# Gallus gallus CASK – Uncharacterized protein

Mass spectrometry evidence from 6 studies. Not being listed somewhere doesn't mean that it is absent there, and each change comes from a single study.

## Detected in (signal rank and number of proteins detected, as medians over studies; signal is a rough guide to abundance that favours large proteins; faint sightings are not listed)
brain — no. 1400 of 6300 (1 study)
chondrogenic micromass culture — no. 2500 of 5900 (1 study)
bursa of Fabricius (Gallus gallus with Reticuloendotheliosis virus) — no. 2400 of 5600 (1 study)
midbrain — no. 2700 of 5800 (1 study)
liver — no. 3300 of 5300 (1 study)

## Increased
day 15 vs day 1 of chondrogenic culture — chondrogenic micromass cultures from chicken embryonic limb bud chondroprogenitor cells — 2.2x (n=3)
day 6 vs day 1 of chondrogenic culture — chondrogenic micromass cultures from chicken embryonic limb bud chondroprogenitor cells — 2.5x (n=3)

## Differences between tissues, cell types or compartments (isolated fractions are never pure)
migrasomes (collagen) vs cell body — Gallus gallus embryo cells — 1.9x higher (n=3)